Title: SM 40:0;2O

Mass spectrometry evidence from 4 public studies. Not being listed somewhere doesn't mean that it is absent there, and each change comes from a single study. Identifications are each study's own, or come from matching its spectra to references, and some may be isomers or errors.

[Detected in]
HCT116 cells (Homo sapiens); 1 study
heart (Mus musculus); 1 study
lung (Mus musculus); 1 study
blood plasma (Rattus norvegicus); 1 study

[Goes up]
human HCT 116 colon carcinoma cells; outer layer of 3D spheroid vs 2D monolayer: 5.6x (n=4)

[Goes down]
blood plasma of rats fed a high-fat diet; after meal vs before meal, high-fat diet: 1.6x (n=10)